Putative AMP-binding enzyme (PA14_09660), Pseudomonas aeruginosa

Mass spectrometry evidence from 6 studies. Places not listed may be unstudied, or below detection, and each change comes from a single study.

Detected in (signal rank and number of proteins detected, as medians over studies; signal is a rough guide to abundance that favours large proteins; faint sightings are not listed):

  cultured cells	rank 1100 of 2600 (5 studies, 600 to 2600)

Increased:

  Pseudomonas aeruginosa UCBPP-PA14 cells in MOPS minimal medium | transition to carbon starvation (immediately after switch) vs 48 h nitrogen starvation | 9.4x (n=4)
  Pseudomonas aeruginosa UCBPP-PA14 cells in MOPS minimal medium | 24 h carbon starvation (after nitrogen starvation) vs 48 h nitrogen starvation | 8.8x (n=4)
  Pseudomonas aeruginosa UCBPP-PA14 cells in MOPS minimal medium | nutrient-replete growth vs 48 h nitrogen starvation | 2.2x (n=4)
  Pseudomonas aeruginosa PA14 liquid cultures | 3 h vs 1 h of growth | 3.4x (n=4)
  Pseudomonas aeruginosa PA14 liquid cultures | 6 h vs 1 h of growth | 1.5x (n=4)